**FBP1 Fructose-1,6-bisphosphatase 1, Macaca mulatta**

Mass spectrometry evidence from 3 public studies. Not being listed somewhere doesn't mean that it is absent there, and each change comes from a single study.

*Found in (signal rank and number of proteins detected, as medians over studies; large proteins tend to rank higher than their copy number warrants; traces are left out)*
- kidney — #39 of 5900 (1 study)
- liver — #95 of 4900 (1 study)
- duodenum — #260 of 5900 (1 study)
- seminal plasma — #240 of 1600 (1 study)
- skeletal muscle — #400 of 2000 (1 study)
- pancreas — #900 of 5300 (1 study)
- stomach — #1200 of 6600 (1 study)
- lung — #1200 of 6200 (1 study)
- pituitary gland — #1300 of 7200 (1 study)
- ileocecum — #1300 of 5300 (1 study)
- thyroid gland — #1500 of 5000 (1 study)
- cecum — #1900 of 6500 (1 study)
- fallopian tube — #1900 of 6400 (1 study)
- ovary — #1900 of 4400 (1 study)
- skin of back — #2800 of 5300 (1 study)
- adrenal gland — #5000 of 7100 (1 study)

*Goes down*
- gestation day 135 vs day 85 — albumin-depleted amniotic fluid from pregnant rhesus macaques — 1.9x (n=7)